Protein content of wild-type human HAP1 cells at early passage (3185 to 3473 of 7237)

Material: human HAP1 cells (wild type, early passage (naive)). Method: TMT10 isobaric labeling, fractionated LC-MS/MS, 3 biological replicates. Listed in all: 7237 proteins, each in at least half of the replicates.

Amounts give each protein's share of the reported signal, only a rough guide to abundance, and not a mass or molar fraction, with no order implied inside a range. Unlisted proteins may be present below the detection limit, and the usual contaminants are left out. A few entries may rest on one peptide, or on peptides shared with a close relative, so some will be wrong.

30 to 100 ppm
gene name	description
ABCB1	ATP-dependent translocase ABCB1
ABCC4	ATP-binding cassette sub-family C member 4
ABHD16A	Phosphatidylserine lipase ABHD16A
ABR	Active breakpoint cluster region-related protein
ACAA1	3-ketoacyl-CoA thiolase, peroxisomal
ACTN2	Alpha-actinin-2
ACTR5	Actin-related protein 5
ACTR8	Actin-related protein 8
AFG2B	ATPase family gene 2 protein homolog B
AKT1	RAC-alpha serine/threonine-protein kinase
ANAPC4	Anaphase-promoting complex subunit 4
ANKMY2	Ankyrin repeat and MYND domain-containing protein 2
ANKRD50	Ankyrin repeat domain-containing protein 50
ARAF	Serine/threonine-protein kinase A-Raf
ARF5	ADP-ribosylation factor 5
ARFGAP1	ADP-ribosylation factor GTPase-activating protein 1
ARHGEF10	Rho guanine nucleotide exchange factor 10
ARL8B	ADP-ribosylation factor-like protein 8B
ARMC8	Armadillo repeat-containing protein 8
ASCC1	Activating signal cointegrator 1 complex subunit 1
ASPSCR1	Tether containing UBX domain for GLUT4
ASRGL1	Isoaspartyl peptidase/L-asparaginase
ATAD5	ATPase family AAA domain-containing protein 5
ATG7	Ubiquitin-like modifier-activating enzyme ATG7
ATM	Serine-protein kinase ATM
ATP1B1	Sodium/potassium-transporting ATPase subunit beta-1
ATP7A	Copper-transporting ATPase 1
B3GAT3	Galactosylgalactosylxylosylprotein 3-beta-glucuronosyltransferase 3
BCKDK	Branched-chain alpha-ketoacid dehydrogenase kinase
BCS1L	Mitochondrial chaperone BCS1
BPHL	Serine hydrolase BPHL
BPNT1	3'(2'),5'-bisphosphate nucleotidase 1
BRD7	Bromodomain-containing protein 7
BUD23	18S rRNA (guanine-N(7))-methyltransferase
C16ORF62	UPF0505 protein C16orf62
C1D	Nuclear nucleic acid-binding protein C1D
CAPN7	Calpain-7
CDC20	Cell division cycle protein 20 homolog
CDC42	Cell division control protein 42 homolog
CDK17	Cyclin-dependent kinase 17
CDYL	Chromodomain Y-like protein
CENPB	Major centromere autoantigen B
CEP192	Centrosomal protein of 192 kDa
CEP250	Centrosome-associated protein CEP250
CEP41	Centrosomal protein of 41 kDa
CLIP2	CAP-Gly domain-containing linker protein 2
CLP1	Polyribonucleotide 5'-hydroxyl-kinase Clp1
COG3	Conserved oligomeric Golgi complex subunit 3
COIL	Coilin
CPNE2	Copine-2
CSNK1G3	Casein kinase I isoform gamma-3
CTDSPL2	CTD small phosphatase-like protein 2
CTNNAL1	Alpha-catulin
CTU2	Cytoplasmic tRNA 2-thiolation protein 2
DCAF11	DDB1- and CUL4-associated factor 11
DCTN2	Dynactin subunit 2
DCTN4	Dynactin subunit 4
DDX51	ATP-dependent RNA helicase DDX51
DENND1A	DENN domain-containing protein 1A
DERL1	Derlin
DGLUCY	D-glutamate cyclase, mitochondrial
DHPS	Deoxyhypusine synthase
DHX40	Probable ATP-dependent RNA helicase DHX40
DMD	Dystrophin
DNAJC16	DnaJ homolog subfamily C member 16
DNAJC21	DnaJ homolog subfamily C member 21
DNPEP	Aspartyl aminopeptidase
DPP8	Dipeptidyl peptidase 8
DROSHA	Ribonuclease 3
EBP	3-beta-hydroxysteroid-Delta(8),Delta(7)-isomerase
ECD	Protein ecdysoneless homolog
EML3	Echinoderm microtubule associated protein like 3, isoform CRA_e
ENOPH1	Enolase-phosphatase E1
ENOSF1	Mitochondrial enolase superfamily member 1
EPB41L1	Band 4.1-like protein 1
EPS8	Epidermal growth factor receptor kinase substrate 8
ERAL1	GTPase Era, mitochondrial
FADD	FAS-associated death domain protein
FAHD2A	Oxaloacetate tautomerase FAHD2A, mitochondrial
FAIM	Fas apoptotic inhibitory molecule 1
FAM114A2	Protein FAM114A2
FAM32A	Protein FAM32A
FYCO1	FYVE and coiled-coil domain-containing protein 1
GAA	Lysosomal alpha-glucosidase
GABPA	GA-binding protein alpha chain
GBE1	1,4-alpha-glucan-branching enzyme
GCC1	GRIP and coiled-coil domain-containing protein 1
GDPD1	Lysophospholipase D GDPD1
GET4	Golgi to ER traffic protein 4 homolog
GLS	Glutaminase kidney isoform, mitochondrial
GMFB	Glia maturation factor beta
GMNN	Geminin
GNAI3	Guanine nucleotide-binding protein G(i) subunit alpha-3
GNPAT	Dihydroxyacetone phosphate acyltransferase
GOLM2	Protein GOLM2
GPATCH8	G patch domain-containing protein 8
GPX1	Glutathione peroxidase
GTF2H1	General transcription factor IIH subunit 1
GTPBP6	Putative GTP-binding protein 6
GXYLT1	Glucoside xylosyltransferase 1
H3BMM5	Vacuolar protein sorting-associated protein 33A
HABP4	Intracellular hyaluronan-binding protein 4
HAUS3	HAUS augmin-like complex subunit 3
HDAC9	Histone deacetylase 9
HEATR5B	HEAT repeat-containing protein 5B
HERC4	Probable E3 ubiquitin-protein ligase HERC4
HEXIM1	Protein HEXIM1
ICE2	Little elongation complex subunit 2
IMP3	U3 small nucleolar ribonucleoprotein protein IMP3
INPP5B	Type II inositol 1,4,5-trisphosphate 5-phosphatase
INPP5F	Phosphatidylinositide phosphatase SAC2
INTS9	Integrator complex subunit 9
ISCU	Iron-sulfur cluster assembly enzyme ISCU, mitochondrial
JAM3	Junctional adhesion molecule C
KANK1	KN motif and ankyrin repeat domain-containing protein 1
KATNA1	Katanin p60 ATPase-containing subunit A1
KIF13B	Kinesin-like protein KIF13B
KIF1C	Kinesin-like protein KIF1C
KIF3B	Kinesin-like protein KIF3B
KLRG2	Killer cell lectin-like receptor subfamily G member 2
KMT2C	Histone-lysine N-methyltransferase 2C
LAMB2	Laminin subunit beta-2
LATS1	Serine/threonine-protein kinase LATS1
LLGL2	Lethal(2) giant larvae protein homolog 2
LMAN2L	VIP36-like protein
LNPEP	Leucyl-cystinyl aminopeptidase
MAP2K7	Dual specificity mitogen-activated protein kinase kinase 7
MAP3K4	Mitogen-activated protein kinase kinase kinase 4
MAP4K3	Mitogen-activated protein kinase kinase kinase kinase 3
MAPK7	Mitogen-activated protein kinase 7
MAVS	Mitochondrial antiviral-signaling protein
MAX	Protein max
MCTS1	Malignant T-cell-amplified sequence 1
MCU	Calcium uniporter protein, mitochondrial
MEAF6	Chromatin modification-related protein MEAF6
MED15	Mediator of RNA polymerase II transcription subunit 15
MED23	Mediator of RNA polymerase II transcription subunit 23
MEMO1	Protein MEMO1
MEN1	Menin
MGAT2	Alpha-1,6-mannosyl-glycoprotein 2-beta-N-acetylglucosaminyltransferase
MIB1	E3 ubiquitin-protein ligase MIB1
MICU2	Calcium uptake protein 2, mitochondrial
MKRN2	Probable E3 ubiquitin-protein ligase makorin-2
MOSPD2	Motile sperm domain-containing protein 2
MRPL17	39S ribosomal protein L17, mitochondrial
MRPL21	Large ribosomal subunit protein bL21m
MRPL22	39S ribosomal protein L22, mitochondrial
MRPL23	39S ribosomal protein L23, mitochondrial
MRPL44	Large ribosomal subunit protein mL44
MRPL48	Large ribosomal subunit protein mL48
MRPL58	Large ribosomal subunit protein mL62
MRPS11	Small ribosomal subunit protein uS11m
MRPS5	Small ribosomal subunit protein uS5m
MSTO1	Protein misato homolog 1
MTCH1	Mitochondrial carrier homolog 1
MTERF3	Transcription termination factor 3, mitochondrial
MTHFD2L	Bifunctional methylenetetrahydrofolate dehydrogenase/cyclohydrolase 2, mitochondrial
MTMR12	Myotubularin-related protein 12
MTO1	Protein MTO1 homolog, mitochondrial
MTX1	Metaxin-1
MVK	Mevalonate kinase
MYD88	Myeloid differentiation primary response protein MyD88
N4BP2	NEDD4-binding protein 2
NACC1	Nucleus accumbens-associated protein 1
NCOA2	Nuclear receptor coactivator 2
NDUFB4	NADH dehydrogenase [ubiquinone] 1 beta subcomplex subunit 4
NECTIN2	Nectin-2
NGDN	Neuroguidin
NIT1	Deaminated glutathione amidase
NOP9	Nucleolar protein 9
NSMCE1	Non-structural maintenance of chromosomes element 1 homolog
NSMCE3	Non-structural maintenance of chromosomes element 3 homolog
NSUN6	tRNA (cytosine(72)-C(5))-methyltransferase NSUN6
NT5C	5'(3')-deoxyribonucleotidase, cytosolic type
NUB1	NEDD8 ultimate buster 1
NUDT9	ADP-ribose pyrophosphatase, mitochondrial
ORC3	Origin recognition complex subunit 3
OS9	Protein OS-9
OSBPL9	Oxysterol-binding protein-related protein 9
OTUB1	Ubiquitin thioesterase OTUB1
OTULIN	Ubiquitin thioesterase otulin
PAPD5	Non-canonical poly(A) RNA polymerase PAPD5
PCBD1	Pterin-4-alpha-carbinolamine dehydratase
PDIA5	Protein disulfide-isomerase A5
PFDN6	Prefoldin subunit 6
PGRMC2	Membrane-associated progesterone receptor component 2
PKMYT1	Membrane-associated tyrosine- and threonine-specific cdc2-inhibitory kinase
PKP2	Plakophilin-2
PLCH1	1-phosphatidylinositol 4,5-bisphosphate phosphodiesterase eta-1
PNISR	Arginine/serine-rich protein PNISR
PNPO	Pyridoxine-5'-phosphate oxidase
POLR2H	DNA-directed RNA polymerases I, II, and III subunit RPABC3
PPP1R9A	Neurabin-1
PRKACA	cAMP-dependent protein kinase catalytic subunit alpha
PRPS2	Ribose-phosphate pyrophosphokinase 2
PRR14L	Protein PRR14L
PRR36	Proline-rich protein 36
PSMG2	Proteasome assembly chaperone 2
PTER	N-acetyltaurine hydrolase
PTPN12	Tyrosine-protein phosphatase non-receptor type 12
PTPRJ	Receptor-type tyrosine-protein phosphatase eta
PYCR2	Pyrroline-5-carboxylate reductase 2
RAB21	Ras-related protein Rab-21
RAB29	Ras-related protein Rab-7L1
RAD23B	UV excision repair protein RAD23 homolog B
RAD54L2	Helicase ARIP4
RAF1	RAF proto-oncogene serine/threonine-protein kinase
RALGAPA1	Ral GTPase-activating protein subunit alpha-1
RBIS	Ribosomal biogenesis factor
RBM15B	Putative RNA-binding protein 15B
RBMX2	RNA-binding motif protein, X-linked 2
RDH14	Retinol dehydrogenase 14
RELCH	RAB11-binding protein RELCH
RHOC	Rho-related GTP-binding protein RhoC
RIOK2	Serine/threonine-protein kinase RIO2
RLIG1	RNA ligase 1
ROMO1	Reactive oxygen species modulator 1
RPS6KB1	Ribosomal protein S6 kinase beta-1
RRP8	Ribosomal RNA-processing protein 8
SAR1B	Small COPII coat GTPase SAR1B
SATB1	DNA-binding protein SATB1
SCAMP2	Secretory carrier-associated membrane protein 2
SCAMP4	Secretory carrier-associated membrane protein 4
SEC13	Protein SEC13 homolog
SFXN3	Sideroflexin
SHROOM2	Protein Shroom2
SIGMAR1	Sigma non-opioid intracellular receptor 1
SKP2	S-phase kinase-associated protein 2
SLC25A15	Mitochondrial ornithine transporter 1
SLC25A19	Mitochondrial thiamine pyrophosphate carrier
SLC2A1	Solute carrier family 2, facilitated glucose transporter member 1
SLC30A9	Proton-coupled zinc antiporter SLC30A9, mitochondrial
SMTN	Smoothelin
SNIP1	Smad nuclear-interacting protein 1
SNX33	Sorting nexin-33
SOAT1	Sterol O-acyltransferase 1
SPATS2	Spermatogenesis-associated serine-rich protein 2
SPR	Sepiapterin reductase
SRSF10	Serine/arginine-rich splicing factor 10
STK38L	Serine/threonine-protein kinase 38-like
STK39	STE20/SPS1-related proline-alanine-rich protein kinase
STON1-GTF2A1L	Protein STON1-GTF2A1L
STRIP1	Striatin-interacting protein 1
STX4	Syntaxin-4
STX6	Syntaxin-6
STXBP3	Syntaxin-binding protein 3
TACO1	Translational activator of cytochrome c oxidase 1
TAF5	Transcription initiation factor TFIID subunit 5
TBC1D10B	TBC1 domain family member 10B
TBC1D13	TBC1 domain family member 13
TBCC	Tubulin-specific chaperone C
TGS1	Trimethylguanosine synthase
TMEM30A	Cell cycle control protein 50A
TPT1	Translationally-controlled tumor protein
TRIM4	E3 ubiquitin-protein ligase TRIM4
TRIOBP	TRIO and F-actin-binding protein
TRMT1	tRNA (guanine(26)-N(2))-dimethyltransferase
TUBB2B	Tubulin beta-2B chain
TUBB4A	Tubulin beta-4A chain
TUBGCP4	Gamma-tubulin complex component 4
TYW3	tRNA wybutosine-synthesizing protein 3 homolog
UBAC2	Ubiquitin-associated domain-containing protein 2
UBE2T	Ubiquitin-conjugating enzyme E2 T
UBE2V2	Ubiquitin-conjugating enzyme E2 variant 2
UBP1	Upstream-binding protein 1
UBXN1	UBX domain-containing protein 1
UFM1	Ubiquitin-fold modifier 1
UNG	Uracil-DNA glycosylase
UQCR10	Cytochrome b-c1 complex subunit 9
USP3	Ubiquitin carboxyl-terminal hydrolase 3
VAV2	Guanine nucleotide exchange factor VAV2
VIPAS39	Spermatogenesis-defective protein 39 homolog
VPS18	Vacuolar protein sorting-associated protein 18 homolog
VPS41	Vacuolar protein sorting-associated protein 41 homolog
VPS51	Vacuolar protein sorting-associated protein 51 homolog
VPS8	Vacuolar protein sorting-associated protein 8 homolog
VRK2	Serine/threonine-protein kinase VRK2
WASF1	Actin-binding protein WASF1
XRCC4	DNA repair protein XRCC4
XXYLT1	Xyloside xylosyltransferase 1
YTHDF1	YTH domain-containing family protein 1
ZBED1	E3 SUMO-protein ligase ZBED1
ZFAND5	AN1-type zinc finger protein 5
ZFYVE16	Zinc finger FYVE domain-containing protein 16
ZFYVE21	Zinc finger FYVE domain-containing protein 21
ZNF185	Zinc finger protein 185
ZNF207	BUB3-interacting and GLEBS motif-containing protein ZNF207
ZNF281	Zinc finger protein 281
ZRANB2	Zinc finger Ran-binding domain-containing protein 2